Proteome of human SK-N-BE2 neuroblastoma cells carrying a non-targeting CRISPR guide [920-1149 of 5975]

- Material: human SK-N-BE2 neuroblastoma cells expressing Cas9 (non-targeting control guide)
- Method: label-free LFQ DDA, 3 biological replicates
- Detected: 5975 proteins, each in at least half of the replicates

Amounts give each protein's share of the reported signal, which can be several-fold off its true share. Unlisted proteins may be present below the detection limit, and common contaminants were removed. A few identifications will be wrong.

- RAC1 Ras-related C3 botulinum toxin substrate 1	0.021%
- PABPN1 Polyadenylate-binding protein 2	0.021%
- RAB10 Ras-related protein Rab-10	0.021%
- PRPS1 Ribose-phosphate pyrophosphokinase 1	0.021%
- COPS4 COP9 signalosome complex subunit 4	0.021%
- DYNC1I2 Cytoplasmic dynein 1 intermediate chain 2	0.021%
- OGDH 2-oxoglutarate dehydrogenase complex component E1	0.021%
- EIF4E Eukaryotic translation initiation factor 4E	0.021%
- ITPA Inosine triphosphate pyrophosphatase	0.021%
- POGZ Pogo transposable element with ZNF domain	0.021%
- PAFAH1B1 Platelet-activating factor acetylhydrolase IB subunit beta	0.021%
- PSMB4 Proteasome subunit beta type-4	0.021%
- CIRBP Cold-inducible RNA-binding protein	0.02%
- ENO2 Gamma-enolase	0.02%
- IDH1 Isocitrate dehydrogenase [NADP] cytoplasmic	0.02%
- GATAD2B Transcriptional repressor p66-beta	0.02%
- PSMD8 26S proteasome non-ATPase regulatory subunit 8	0.02%
- SLC25A24 Mitochondrial adenyl nucleotide antiporter SLC25A24	0.02%
- SMU1 WD40 repeat-containing protein SMU1	0.02%
- RAB5C Ras-related protein Rab-5C	0.02%
- KPNA6 Importin subunit alpha-7	0.02%
- FTH1 Ferritin heavy chain	0.02%
- UBQLN4 Ubiquilin-4	0.02%
- CBX3 Chromobox protein homolog 3	0.02%
- DDAH1 N(G),N(G)-dimethylarginine dimethylaminohydrolase 1	0.02%
- NQO1 NAD(P)H dehydrogenase [quinone] 1	0.02%
- NIFK MKI67 FHA domain-interacting nucleolar phosphoprotein	0.02%
- NLN Neurolysin, mitochondrial	0.02%
- PSMD7 26S proteasome non-ATPase regulatory subunit 7	0.02%
- LANCL1 Glutathione S-transferase LANCL1	0.02%
- GNL3 Guanine nucleotide-binding protein-like 3	0.02%
- UQCRFS1/UQCRFS1P1 Cytochrome b-c1 complex subunit Rieske, mitochondrial	0.02%
- PRPF4 U4/U6 small nuclear ribonucleoprotein Prp4	0.02%
- TBCE Tubulin-specific chaperone E	0.02%
- TIMM44 Mitochondrial import inner membrane translocase subunit TIM44	0.02%
- COPS3 COP9 signalosome complex subunit 3	0.02%
- CNBP CCHC-type zinc finger nucleic acid binding protein	0.02%
- SUCLG1 Succinate--CoA ligase [ADP/GDP-forming] subunit alpha, mitochondrial	0.02%
- HMGB3 High mobility group protein B3	0.02%
- TOR1AIP1 Torsin-1A-interacting protein 1	0.02%
- OGT UDP-N-acetylglucosamine--peptide N-acetylglucosaminyltransferase 110 kDa subunit	0.02%
- FAM120A Constitutive coactivator of PPAR-gamma-like protein 1	0.02%
- SUCLG2 Succinate--CoA ligase [GDP-forming] subunit beta, mitochondrial	0.02%
- CDV3 Protein CDV3 homolog	0.02%
- CNOT1 CCR4-NOT transcription complex subunit 1	0.02%
- HNRNPLL Heterogeneous nuclear ribonucleoprotein L-like	0.02%
- SDCBP Syntenin-1	0.02%
- DNMT3A DNA (cytosine-5)-methyltransferase 3A	0.02%
- TMED10 Transmembrane emp24 domain-containing protein 10	0.02%
- PC Pyruvate carboxylase, mitochondrial	0.02%
- PPP5C Serine/threonine-protein phosphatase 5	0.02%
- LAMP1 Lysosome-associated membrane glycoprotein 1	0.02%
- SMARCE1 SWI/SNF-related matrix-associated actin-dependent regulator of chromatin subfamily E member 1	0.02%
- DIDO1 Death-inducer obliterator 1	0.02%
- RBM3 RNA-binding protein 3	0.02%
- PPP2CB Serine/threonine-protein phosphatase 2A catalytic subunit beta isoform	0.019%
- PRRC2A Protein PRRC2A	0.019%
- ATL3 Atlastin-3	0.019%
- LUC7L3 Luc7-like protein 3	0.019%
- SART1 U4/U6.U5 tri-snRNP-associated protein 1	0.019%
- UBQLN1 Ubiquilin-1	0.019%
- DDT/DDTL D-dopachrome decarboxylase	0.019%
- NSFL1C NSFL1 cofactor p47	0.019%
- HRAS GTPase HRas	0.019%
- S100A13 Protein S100-A13	0.019%
- TRMT10C tRNA methyltransferase 10 homolog C	0.019%
- SCARB2 Lysosome membrane protein 2	0.019%
- OAT Ornithine aminotransferase, mitochondrial	0.019%
- GFM1 Elongation factor G, mitochondrial	0.019%
- AHCTF1 Protein ELYS	0.019%
- UGP2 UTP--glucose-1-phosphate uridylyltransferase	0.019%
- ZNF326 DBIRD complex subunit ZNF326	0.019%
- GTF3C1 General transcription factor 3C polypeptide 1	0.019%
- PSME1 Proteasome activator complex subunit 1	0.019%
- NIPSNAP1 Protein NipSnap homolog 1	0.019%
- BMS1 Ribosome biogenesis protein BMS1 homolog	0.019%
- DDX56 Probable ATP-dependent RNA helicase DDX56	0.019%
- PDHB Pyruvate dehydrogenase E1 component subunit beta, mitochondrial	0.019%
- SNRNP40 U5 small nuclear ribonucleoprotein 40 kDa protein	0.019%
- COPS2 COP9 signalosome complex subunit 2	0.019%
- SRP54 Signal recognition particle subunit SRP54	0.019%
- DDX23 Probable ATP-dependent RNA helicase DDX23	0.019%
- SVIL Supervillin	0.019%
- NNT NAD(P) transhydrogenase, mitochondrial	0.019%
- ESYT1 Extended synaptotagmin-1	0.019%
- EXOSC10 Exosome complex component 10	0.019%
- NAPA Alpha-soluble NSF attachment protein	0.019%
- ZC3H11A Zinc finger CCCH domain-containing protein 11A	0.019%
- BPNT1 3'(2'),5'-bisphosphate nucleotidase 1	0.019%
- DECR1 2,4-dienoyl-CoA reductase [(3E)-enoyl-CoA-producing], mitochondrial	0.019%
- ACTR2 Actin-related protein 2	0.019%
- CIAPIN1 Anamorsin	0.019%
- APRT Adenine phosphoribosyltransferase	0.019%
- AK1 Adenylate kinase isoenzyme 1	0.019%
- AP3B1 AP-3 complex subunit beta-1	0.019%
- SEC24D Protein transport protein Sec24D	0.019%
- EIF6 Eukaryotic translation initiation factor 6	0.019%
- QDPR Dihydropteridine reductase	0.019%
- EIF5 Eukaryotic translation initiation factor 5	0.019%
- TOP2B DNA topoisomerase 2-beta	0.019%
- SCP2 Sterol carrier protein 2	0.018%
- ZNF638 Zinc finger protein 638	0.018%
- SGTA Small glutamine-rich tetratricopeptide repeat-containing protein alpha	0.018%
- POLDIP3 Polymerase delta-interacting protein 3	0.018%
- DIS3 Exosome complex exonuclease RRP44	0.018%
- GLS Glutaminase kidney isoform, mitochondrial	0.018%
- GRSF1 G-rich sequence factor 1	0.018%
- GET3 ATPase GET3	0.018%
- SLTM SAFB-like transcription modulator	0.018%
- RAP1B/RAP1BL Ras-related protein Rap-1b	0.018%
- NTPCR Cancer-related nucleoside-triphosphatase	0.018%
- TOMM40 Mitochondrial import receptor subunit TOM40 homolog	0.018%
- RAB6A Ras-related protein Rab-6A	0.018%
- PLAA Phospholipase A-2-activating protein	0.018%
- RNF40 E3 ubiquitin-protein ligase BRE1B	0.018%
- NUCB1 Nucleobindin-1	0.018%
- CAT Catalase	0.018%
- EWSR1 RNA-binding protein EWS	0.018%
- GTF3C4 General transcription factor 3C polypeptide 4	0.018%
- NDUFS3 NADH dehydrogenase [ubiquinone] iron-sulfur protein 3, mitochondrial	0.018%
- AP2A1 AP-2 complex subunit alpha-1	0.018%
- ENSA Alpha-endosulfine	0.018%
- SPTBN2 Spectrin beta chain, non-erythrocytic 2	0.018%
- B4DLN1 Mitochondrial dicarboxylate carrier	0.018%
- VAPB Vesicle-associated membrane protein-associated protein B/C	0.018%
- HACD3 Very-long-chain (3R)-3-hydroxyacyl-CoA dehydratase 3	0.018%
- NAMPT Nicotinamide phosphoribosyltransferase	0.018%
- NARS1 Asparagine--tRNA ligase, cytoplasmic	0.018%
- ERP44 Endoplasmic reticulum resident protein 44	0.018%
- PPP2R2A Serine/threonine-protein phosphatase 2A 55 kDa regulatory subunit B alpha isoform	0.018%
- NOC2L Nucleolar complex protein 2 homolog	0.018%
- PGRMC1 Membrane-associated progesterone receptor component 1	0.017%
- PRKAR1A cAMP-dependent protein kinase type I-alpha regulatory subunit	0.017%
- CELF1 CUGBP Elav-like family member 1	0.017%
- TMX1 Thioredoxin-related transmembrane protein 1	0.017%
- GPS1 COP9 signalosome complex subunit 1	0.017%
- FKBP1A Peptidyl-prolyl cis-trans isomerase FKBP1A	0.017%
- USO1 General vesicular transport factor p115	0.017%
- PLIN3 Perilipin-3	0.017%
- PSMD5 26S proteasome non-ATPase regulatory subunit 5	0.017%
- SUPT6H Transcription elongation factor SPT6	0.017%
- UMPS Uridine 5'-monophosphate synthase	0.017%
- PFDN5 Prefoldin subunit 5	0.017%
- UBE2M NEDD8-conjugating enzyme Ubc12	0.017%
- CTBP2 C-terminal-binding protein 2	0.017%
- RFC3 Replication factor C subunit 3	0.017%
- RBM12 RNA-binding protein 12	0.017%
- ELOC Elongin-C	0.017%
- SNX2 Sorting nexin-2	0.017%
- TCEA1 Transcription elongation factor A protein 1	0.017%
- TBL1XR1 F-box-like/WD repeat-containing protein TBL1XR1	0.017%
- MCTS1 Malignant T-cell-amplified sequence 1	0.017%
- VBP1 Prefoldin subunit 3	0.017%
- SEPHS1 Selenide, water dikinase 1	0.017%
- TXLNA Alpha-taxilin	0.017%
- PEPD Xaa-Pro dipeptidase	0.017%
- PDCD5 Programmed cell death protein 5	0.017%
- TIAL1 Nucleolysin TIAR	0.017%
- PLOD1 Procollagen-lysine,2-oxoglutarate 5-dioxygenase 1	0.017%
- MT-CO2 Cytochrome c oxidase subunit 2	0.017%
- NDUFS2 NADH dehydrogenase [ubiquinone] iron-sulfur protein 2, mitochondrial	0.017%
- APMAP Adipocyte plasma membrane-associated protein	0.017%
- MSI2 RNA-binding protein Musashi homolog 2	0.017%
- SMARCD1 SWI/SNF-related matrix-associated actin-dependent regulator of chromatin subfamily D member 1	0.017%
- GATD3 Glutamine amidotransferase class 1 domain containing 3	0.017%
- DDX50 ATP-dependent RNA helicase DDX50	0.017%
- RBM34 RNA-binding protein 34	0.017%
- PMPCA Mitochondrial-processing peptidase subunit alpha	0.017%
- LIMA1 LIM domain and actin-binding protein 1	0.017%
- PDLIM5 PDZ and LIM domain protein 5	0.017%
- PELP1 Proline-, glutamic acid- and leucine-rich protein 1	0.017%
- SRSF10 Serine/arginine-rich splicing factor 10	0.017%
- UBE2K Ubiquitin-conjugating enzyme E2 K	0.017%
- RDX Radixin	0.017%
- RFC2 Replication factor C subunit 2	0.017%
- SF3A2 Splicing factor 3A subunit 2	0.017%
- STMN2 Stathmin-2	0.017%
- PPA2 Inorganic pyrophosphatase 2, mitochondrial	0.017%
- PDHA1 Pyruvate dehydrogenase E1 component subunit alpha, somatic form, mitochondrial	0.017%
- NENF Neudesin	0.016%
- NEFM Neurofilament medium polypeptide	0.016%
- KIF22 Kinesin-like protein KIF22	0.016%
- PCM1 Pericentriolar material 1 protein	0.016%
- CPSF3 Cleavage and polyadenylation specificity factor subunit 3	0.016%
- SMS Spermine synthase	0.016%
- SRM Spermidine synthase	0.016%
- EDC4 Enhancer of mRNA-decapping protein 4	0.016%
- NCAPH Condensin complex subunit 2	0.016%
- RPRD2 Regulation of nuclear pre-mRNA domain-containing protein 2	0.016%
- DNAJC8 DnaJ homolog subfamily C member 8	0.016%
- ZNF207 BUB3-interacting and GLEBS motif-containing protein ZNF207	0.016%
- ATP5PB ATP synthase peripheral stalk subunit b, mitochondrial	0.016%
- CLPX ATP-dependent clpX-like chaperone, mitochondrial	0.016%
- SEC23B Protein transport protein Sec23B	0.016%
- RAVER1 Ribonucleoprotein PTB-binding 1	0.016%
- PYCR2 Pyrroline-5-carboxylate reductase 2	0.016%
- SDHB Succinate dehydrogenase [ubiquinone] iron-sulfur subunit, mitochondrial	0.016%
- MTA1 Metastasis-associated protein MTA1	0.016%
- POLR1A DNA-directed RNA polymerase I subunit RPA1	0.016%
- ACADVL Very long-chain specific acyl-CoA dehydrogenase, mitochondrial	0.016%
- HDHD5 Haloacid dehalogenase-like hydrolase domain-containing 5	0.016%
- AP2M1 AP-2 complex subunit mu	0.016%
- QKI KH domain-containing RNA-binding protein QKI	0.016%
- NMT1 Glycylpeptide N-tetradecanoyltransferase 1	0.016%
- DDX39A ATP-dependent RNA helicase DDX39A	0.016%
- KPNA3 Importin subunit alpha-4	0.016%
- STT3A Dolichyl-diphosphooligosaccharide--protein glycosyltransferase subunit STT3A	0.016%
- GSTM3 Glutathione S-transferase Mu 3	0.016%
- GOT1 Aspartate aminotransferase, cytoplasmic	0.016%
- TJP1 Tight junction protein 1	0.016%
- PHOX2A Paired mesoderm homeobox protein 2A	0.016%
- MYEF2 Myelin expression factor 2	0.016%
- NUDT4B Diphosphoinositol polyphosphate phosphohydrolase NUDT4B	0.016%
- SRPK1 SRSF protein kinase 1	0.016%
- PPID Peptidyl-prolyl cis-trans isomerase D	0.016%
- ARPC4 Actin-related protein 2/3 complex subunit 4	0.016%
- PFDN6 Prefoldin subunit 6	0.016%
- SMARCC2 SWI/SNF complex subunit SMARCC2	0.016%
- UCHL5 Ubiquitin carboxyl-terminal hydrolase isozyme L5	0.016%
- WBP11 WW domain-binding protein 11	0.016%
- STAU1 Double-stranded RNA-binding protein Staufen homolog 1	0.016%
- PMPCB Mitochondrial-processing peptidase subunit beta	0.016%
- RRS1 Ribosome biogenesis regulatory protein homolog	0.016%
- CDC37 Hsp90 co-chaperone Cdc37	0.016%
- CYCS Cytochrome c	0.016%
- RFC4 Replication factor C subunit 4	0.016%
- HDGFL2 Hepatoma-derived growth factor-related protein 2	0.016%
- GNAI2 Guanine nucleotide-binding protein G(i) subunit alpha-2	0.015%
- DOCK7 Dedicator of cytokinesis protein 7	0.015%
- BID BH3-interacting domain death agonist	0.015%